Title: CTHT_0032490, Small ribosomal subunit protein uS4m, Chaetomium thermophilum

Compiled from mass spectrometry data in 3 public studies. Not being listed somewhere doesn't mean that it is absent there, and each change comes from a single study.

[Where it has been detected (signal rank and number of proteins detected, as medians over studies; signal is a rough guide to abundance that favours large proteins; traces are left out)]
- mycelium [no. 1200 of 3700 (1 study)]
- cultured cells [no. 1600 of 5000 (1 study)]

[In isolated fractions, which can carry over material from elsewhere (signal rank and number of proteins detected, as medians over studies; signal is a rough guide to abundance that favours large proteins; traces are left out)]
- cultured cells, high-molecular-weight SEC fractions [no. 550 of 3000 (1 study)]